== Mus musculus Deoxyguanosine kinase, mitochondrial (Dguok) ==

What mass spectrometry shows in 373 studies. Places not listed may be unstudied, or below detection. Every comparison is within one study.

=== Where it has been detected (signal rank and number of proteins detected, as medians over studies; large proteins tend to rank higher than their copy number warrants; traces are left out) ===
large intestine: #860 of 7300 (1 study)
mIMCD-3 cells: #720 of 4700 (1 study)
gonadal adipose tissue: #850 of 6400 (1 study)
orthotopic ovarian tumor: #370 of 930 (1 study)
small intestine epithelium: #920 of 4900 (1 study)
splenic red pulp macrophages: #1100 of 6400 (1 study)
kidney glomerulus: #1300 of 8800 (1 study)
subcutaneous adipose tissue: #1200 of 6200 (2 studies, 630 to 1700)
microglia: #1200 of 6000 (9 studies, middle half 880 to 1900)
marginal zone B cells: #1100 of 4900 (1 study)
splenic marginal zone B cells: #1100 of 4900 (1 study)
peritoneal macrophages: #1300 of 6800 (1 study)
adipose tissue: #1300 of 6500 (1 study)
brown adipose tissue: #1200 of 4600 (9 studies, middle half 1100 to 1400)
heart infarct border zone: #930 of 2900 (1 study)
left ventricle: #1200 of 4900 (4 studies, 620 to 2500)
visceral adipose tissue: #1400 of 6300 (2 studies, 950 to 1900)
glomeruli: #1800 of 9700 (1 study)
pancreatic islets: #1600 of 7200 (4 studies, 1300 to 1700)
lung: #1700 of 6300 (15 studies, middle half 1100 to 2200)
bone marrow: #1700 of 6200 (3 studies, 900 to 2400)
spleen: #1800 of 6600 (11 studies, middle half 1400 to 3500)
sperm: #1500 of 4200 (3 studies, 1300 to 1900)
heart: #1400 of 3900 (27 studies, middle half 1100 to 1800)
nucleus accumbens: #1600 of 5400 (1 study)
right ventricle: #1600 of 4900 (3 studies, 750 to 2600)
natural killer cells: #1600 of 4600 (2 studies, 1500 to 1700)
subcutaneous white adipose tissue: #1900 of 6100 (3 studies, 760 to 2100)
epididymal white adipose tissue: #1900 of 6200 (3 studies, 1500 to 2400)
thoracic aorta: #2200 of 7900 (1 study)
soleus muscle: #1700 of 4900 (4 studies, 1400 to 2500)
cortical thymic epithelial cells: #1400 of 2900 (1 study)
C2C12 cells: #2100 of 7200 (1 study)
spleen B cells: #1900 of 5900 (2 studies, 1600 to 2300)
skeletal muscle fibers: #1100 of 1800 (1 study)
spleen T cells: #1500 of 3300 (1 study)
paw skin: #2200 of 6900 (2 studies, 1900 to 2400)
brain endothelial cells: #1700 of 4300 (5 studies, 1300 to 4100)
aortic root: #1300 of 2400 (1 study)
liver-recruited macrophages: #1800 of 4600 (1 study)
cultured microglia: #2200 of 7000 (1 study)
tenocytes: #2100 of 6200 (1 study)
spinal cord macrophages: #2500 of 8400 (1 study)
activated B cells: #2400 of 7800 (2 studies, 1300 to 3600)
skeletal muscle: #1800 of 4200 (6 studies, 1400 to 4000)
cardiomyocytes: #1200 of 1800 (3 studies, 600 to 2700)
cerebral microvessels: #1300 of 2300 (1 study)
peritoneal mast cells: #1900 of 4700 (1 study)
aorta: #1900 of 4400 (3 studies, 1400 to 2000)
CD4+ T cells: #2400 of 7100 (6 studies, 1500 to 3200)
superior mesenteric artery: #1400 of 2400 (1 study)
tibialis anterior muscle: #1500 of 2800 (1 study)
MIN6 cells: #2200 of 5600 (2 studies, 1700 to 2700)
glomerulus: #2100 of 5100 (4 studies, 960 to 4000)
cerebellum: #2200 of 5700 (8 studies, middle half 1800 to 3500)
C2C12 myotubes: #1800 of 3800 (3 studies, 1800 to 2200)
kidney: #2200 of 5600 (16 studies, middle half 1700 to 2900)
nucleus pulposus: #1900 of 4300 (1 study)
hepatocytes: #1900 of 4200 (2 studies, 1100 to 2800)
retina: #2100 of 4800 (7 studies, 1400 to 2500)
naive CD4+ T cells: #1700 of 3100 (1 study)
testis: #2700 of 7800 (4 studies, 2200 to 2900)
forebrain excitatory neurons: #2100 of 4700 (1 study)
heart left ventricle: #2100 of 4600 (4 studies, 790 to 3200)
ovary: #2600 of 6900 (2 studies, 2400 to 2700)
dorsal root ganglion: #2800 of 7900 (3 studies, 2500 to 2800)
primary neurons: #3000 of 9200 (1 study)
quadriceps muscle: #2100 of 4700 (2 studies, 1800 to 2500)
right atrium: #2300 of 5500 (1 study)
brain: #2400 of 5800 (25 studies, middle half 2000 to 3500)
bone marrow-derived macrophages: #2500 of 6300 (3 studies, 2500 to 2900)
left atrium: #2300 of 5500 (1 study)
striatum: #2400 of 5700 (5 studies, 1900 to 4000)
sciatic nerve: #2600 of 6700 (4 studies, 1700 to 3100)
reprogrammed hepatocytes: #2000 of 3800 (1 study)
Hoxb8-derived macrophages: #2300 of 5100 (2 studies, 2300 to 2400)
liver: #2400 of 5700 (48 studies, middle half 2000 to 3500)
cardiac outflow tract: #2600 of 6200 (1 study)
glomerular endothelial cells: #2100 of 4000 (1 study)
peritoneal exudate cells: #2200 of 4700 (1 study)
blood myeloid cells: #2500 of 6000 (1 study)
thymus: #2900 of 7800 (3 studies, 1700 to 2900)
colon: #2600 of 6400 (4 studies, 1900 to 4700)
frontal cortex: #2200 of 4200 (1 study)
neural retina: #2600 of 6200 (2 studies, 1600 to 3700)
naive CD8+ T cells: #2300 of 4700 (2 studies, 2200 to 2400)
circle of Willis: #2100 of 4000 (1 study)
mesangial cells: #2000 of 3500 (1 study)
pancreas: #3000 of 7400 (2 studies, 2900 to 3100)
stomach: #3100 of 7700 (3 studies, 800 to 3400)
prostate: #1900 of 3100 (2 studies, 1800 to 2000)
lymph node fibroblastic reticular cells: #1800 of 2800 (1 study)
gastrocnemius muscle: #2300 of 4300 (2 studies, 2300 to 2400)
astrocytes: #3000 of 6800 (2 studies, 1100 to 4800)
muscle: #2200 of 3500 (1 study)
hypothalamus: #3000 of 6700 (4 studies, 3000 to 4400)
calvarial osteoblasts: #2600 of 4800 (1 study)
cortical cultures (Mus musculus with Human alphaherpesvirus 1): #2400 of 4100 (1 study)
cortical cultures: #2400 of 4200 (1 study)
hippocampus: #2700 of 5300 (19 studies, middle half 2100 to 3100)
liver endothelial cells: #2400 of 4100 (1 study)
alveolar type 2 cells: #2300 of 3700 (1 study)
muscle-tendon junction: #2200 of 3400 (1 study)
retinal progenitor cells: #2600 of 4700 (1 study)
kidney tubules: #3000 of 6100 (2 studies, 2700 to 3400)
midbrain: #2800 of 5100 (1 study)
tendon: #2400 of 3600 (1 study)
calvaria: #2700 of 4600 (1 study)
B cells: #3200 of 6800 (2 studies, 1900 to 4600)
GT1-7 cells: #2400 of 3700 (1 study)
Y1 cells: #2300 of 3400 (1 study)
intestinal epithelial cells: #3400 of 7300 (1 study)
intestine: #3500 of 7800 (2 studies, 2200 to 4900)
CD8+ T cells: #3300 of 6700 (9 studies, middle half 1700 to 4000)
small intestine: #3300 of 6900 (1 study)
preosteoclasts: #3000 of 5600 (1 study)
forebrain: #3500 of 7600 (1 study)
liver sinusoidal endothelial cells: #3300 of 6500 (1 study)
pericytes: #2900 of 5000 (1 study)
alveolar macrophages: #2600 of 4000 (1 study)
colon epithelial cells: #2600 of 3900 (2 studies, 2100 to 3000)
AML cells: #3100 of 5600 (1 study)
embryonic stem cells: #3300 of 6400 (4 studies, 2400 to 5300)
embryonic fibroblasts: #3800 of 8200 (5 studies, 3100 to 4200)
cancer-associated fibroblasts: #3100 of 5500 (1 study)
neural progenitor cells: #3400 of 6300 (1 study)
cerebral cortex: #3600 of 6900 (6 studies, 2200 to 5300)
γδT17 cells: #3400 of 6100 (1 study)
spinal cord stem cell cultures: #3800 of 7700 (1 study)
lung neutrophils: #2800 of 4200 (1 study)
hematopoietic progenitor cells: #3600 of 6600 (1 study)
hematopoietic stem cells: #3100 of 5100 (2 studies, 920 to 5400)
Neuro-2a cells: #3800 of 7200 (2 studies, 3200 to 4400)
cortical neurons: #3600 of 6500 (4 studies, 2900 to 5200)
corpus callosum: #3200 of 5100 (2 studies, 3100 to 3300)
T cells: #3700 of 6800 (2 studies, 2300 to 5100)
cultured hippocampal neurons: #3000 of 4400 (1 study)
fibroblasts: #4100 of 7900 (1 study)
NIH-3T3 cells: #3800 of 6800 (1 study)
cortex: #3400 of 5400 (2 studies, 2800 to 4000)
immortalized bone marrow-derived macrophages: #3500 of 5700 (2 studies, 2700 to 4300)
pancreatic epithelial cells: #3400 of 5400 (1 study)
podocytes: #4000 of 7400 (1 study)
jejunum: #4100 of 7600 (2 studies, 2600 to 5700)
pelvis: #3800 of 6100 (1 study)
lung fibroblasts: #4100 of 7100 (1 study)
lymph node T cells: #4200 of 7000 (1 study)
round spermatids: #3600 of 5200 (1 study)
spermatocytes: #4200 of 7000 (1 study)
neuroblastoma tumor: #4600 of 8200 (2 studies, 4400 to 4800)
thalamus: #4700 of 8800 (1 study)
lung tumor: #3800 of 5500 (1 study)
femur: #4100 of 6200 (1 study)
E0771 cells: #4000 of 6000 (1 study)
pancreatic cancer cells: #4400 of 7100 (1 study)
distal colon: #4100 of 6000 (1 study)
forearm bone: #4300 of 6400 (1 study)
spermatogonia: #4600 of 7300 (1 study)
gonadal white adipocytes: #4800 of 7600 (1 study)
cytotoxic T cells: #4500 of 6800 (2 studies, 4500 to 4600)
mast cells: #4500 of 6600 (1 study)
BV-2 cells: #5100 of 8100 (1 study)
anterior presomitic mesoderm: #5000 of 7500 (1 study)
somites: #5100 of 7500 (1 study)
hepatoma cells: #5500 of 8600 (1 study)
posterior presomitic mesoderm: #5300 of 7800 (1 study)
blood progenitor cells: #5600 of 8300 (1 study)

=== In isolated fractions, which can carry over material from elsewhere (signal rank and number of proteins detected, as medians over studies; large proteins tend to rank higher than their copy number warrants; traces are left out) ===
gonadal white adipocytes, culture medium: #220 of 6900 (1 study)
heart, mitochondria: #440 of 1700 (1 study)
bone marrow, membranes: #980 of 8500 (1 study)
brown adipose tissue, mitochondria: #440 of 1500 (1 study)
brain, mitochondria: #500 of 1900 (1 study)
brown adipocytes, mitochondria: #820 of 3200 (1 study)
lung, nuclear extract: #1300 of 7400 (1 study)
kidney, nuclear extract: #1700 of 7200 (1 study)
small intestinal epithelial cells, membranes: #1600 of 6400 (1 study)
striatum, synaptosomes: #2000 of 7800 (1 study)
hippocampus, synaptosomes: #2000 of 8100 (1 study)
brain microvessels, microvascular fragments: #2300 of 9100 (1 study)
C2C12 cells, cytoplasm: #2000 of 6900 (1 study)
cerebral cortex, synaptosomes: #2300 of 8100 (1 study)

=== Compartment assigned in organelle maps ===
mitochondrion: liver

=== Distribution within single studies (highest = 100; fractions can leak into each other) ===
right ventricle 100, left ventricle 75, left atrium 46, right atrium 44
lung 100, kidney 84, spleen 45, thymus 20
cultured microglia 100, microglia 80, BV-2 cells 9
liver 100, spleen 71, subcutaneous white adipose tissue 65, heart 64, down to skeletal muscle 43
cerebellum 100, striatum 71, olfactory bulb 69, septum 63, down to frontal cortex 34

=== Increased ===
rapamycin vs no rapamycin, both with anti-IgM + anti-CD40 + IL-4 — primary B cells from mouse lymph nodes, activated in culture — 2.1-fold (n=3)
quizartinib (24 h) vs untreated — mouse Ba/F3 cells expressing FLT3-ITD with the insertion in the juxtamembrane domain — 2.4-fold (n=4)
quizartinib (24 h) vs untreated — mouse Ba/F3 cells expressing FLT3-ITD with the insertion in the tyrosine kinase domain — 1.8-fold (n=4)
mTOR inhibitor (5 days) vs normal E4.5 — single pre-implantation mouse embryos — 1.6-fold (n=4)
50 nM rapamycin (40 h) vs DMSO in Elp3 knockout cells — mouse EPP2 pancreatic cancer cells with doxycycline-induced Cas9 — 1.6-fold (n=5)
muscle-specific Taz knockout vs wild type, both on high-fat diet with fish oil — gastrocnemius muscle of adult male mice — 2.3-fold (n=4)
DEN-induced tumor vs saline-treated liver — mitochondria isolated from liver of adult C3H/HeJ mice — 3.2-fold (n=8)
IMT vs vehicle, both on a high-fat diet — liver tissue of adult male C57BL/6N mice on a high-fat diet — 1.5-fold (n=3)
IMT vs vehicle, both on a high-fat diet — ultrapure mitochondria isolated from liver of adult male C57BL/6N mice on a high-fat diet — 1.8-fold (n=3)
old (19-21 months) vs young adult (3-4 months) — liver of mice — 1.5-fold (n=5)
4 weeks vs 1 week of age — spleen of C57BL/6J mice — 1.8-fold (n=10)
smooth muscle-specific LRP1 knockout vs wild type — superior mesenteric artery of 14-week-old mice — 1.6-fold (n=4)

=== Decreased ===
high-fat diet vs regular chow diet, 6 months — aorta of Ldlr-deficient mice — 2.2-fold (n=4)
LPS + IL-4 stimulation vs naive — primary B cells from mouse lymph nodes, activated in culture — 2.8-fold (n=3)
activated vs naive — primary B cells from mouse lymph nodes — 3.3-fold (n=3)
LPS and IL-4 (24 h) vs naive — CD19+ B cells sorted from lymph nodes of adult C57BL/6 mice — 2.3-fold (n=3)
TLR9 ligand added vs none, in wild-type B cells stimulated with anti-IgM and anti-CD40 — splenic CD23+ B cells from mice, purified and stimulated in vitro — 1.4-fold (n=4)
TLR9 ligand added vs none, in Rock1 knockout B cells stimulated with anti-IgM and anti-CD40 — splenic CD23+ B cells from mice, purified and stimulated in vitro — 1.4-fold (n=4)
anti-CD40 (40 h) vs naive — B cells purified from lymph nodes of adult C57BL/6 mice — 1.6-fold (n=3)
anti-CD40 + IL-4 (40 h) vs naive — B cells purified from lymph nodes of adult C57BL/6 mice — 5.3-fold (n=3)
anti-IgM (40 h) vs naive — B cells purified from lymph nodes of adult C57BL/6 mice — 4.8-fold (n=3)
anti-IgM + anti-CD40 (40 h) vs naive — B cells purified from lymph nodes of adult C57BL/6 mice — 6.6-fold (n=3); this study has 2 more such comparisons
CD3/CD28 activation for 48 h vs non-stimulated, empty vector — primary CD4+ T cells from mice transduced with an empty vector — 2-fold (n=4)
CD3/CD28 stimulation for 48 h vs not stimulated, Foxk1 knockout — CD8+ T cells from wild-type mice — 5.4-fold (n=4)
wild-type C. rodentium-attached cells (6 dpi) vs uninfected — EpCAM+ colonic epithelial cells sorted from distal colon of C57BL/6 mice — 2.1-fold (n=3)
CRM12 C. rodentium-attached cells (6 dpi) vs uninfected — EpCAM+ colonic epithelial cells sorted from distal colon of C57BL/6 mice — 1.5-fold (n=3)
Usp30 knockout vs wild type, IL-2 maintained — in vitro activated cytotoxic T lymphocytes from mouse, maintained in IL-2 — 2.1-fold (n=4)
Usp30 knockout vs wild type, both restimulated with anti-CD3 for 4.5 h — in vitro activated cytotoxic T lymphocytes from mouse, maintained in IL-2 — 1.7-fold (n=4)
Usp30 knockout vs wild type, both restimulated with anti-CD3 for 4.5 h plus cycloheximide — in vitro activated cytotoxic T lymphocytes from mouse, maintained in IL-2 — 1.9-fold (n=4)
day 3 vs day 0 of reprogramming, CYLD-deficient — mouse embryonic fibroblasts and early iPSC colonies during reprogramming with Yamanaka factors — 1.6-fold (n=3)
CMTR1 conditional knockout (Emx1-Cre) vs wild type — hippocampus of 10-week-old male mice — 1.3-fold (n=4)
wild-type Citrobacter rodentium infection vs uninfected — intestinal epithelial cells isolated from the colon of mice — 1.5-fold (n=2)
bleomycin (21 days) vs PBS, in wild type — lung of adult C57BL/6J mice — 1.3-fold (n=3)
Tmed6 knockdown vs control — mouse MIN6 pancreatic beta-cells — 1.5-fold (n=4)
24 h activation with anti-CD3/CD28 vs resting, young mice — naive CD4+ T cells purified from spleens of mice — 3.6-fold (n=3)
activated (CD11a-positive) vs control (CD11a-negative) CD4+ T cells, in wild-type mice — flow-sorted splenic CD4+ T cells from Plasmodium chabaudi-infected mice at day 6 of infection — 2.3-fold (n=3)

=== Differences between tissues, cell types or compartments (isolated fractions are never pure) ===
cerebellum vs frontal cortex — Mus musculus — 2.6-fold higher (n=8)
kidney vs liver, ZT4 — Mus musculus nuclear extract — 2-fold higher (n=3)
kidney vs liver, ZT7 — Mus musculus nuclear extract — 1.7-fold higher (n=3)
kidney vs liver, ZT10 — Mus musculus nuclear extract — 2-fold higher (n=3)
left atrium vs left ventricle — heart tissue of mice — 1.6-fold lower (n=3)
lung vs liver, ZT7 — Mus musculus nuclear extract — 4-fold higher (n=3)
lung vs liver, ZT10 — Mus musculus nuclear extract — 2.1-fold higher (n=3)
podocytes vs endothelial cells — Mus musculus — 1.7-fold lower (n=5)
right atrium vs right ventricle — heart tissue of mice — 2.1-fold lower (n=3)
thymus vs spleen — Mus musculus — 2.5-fold lower (n=3)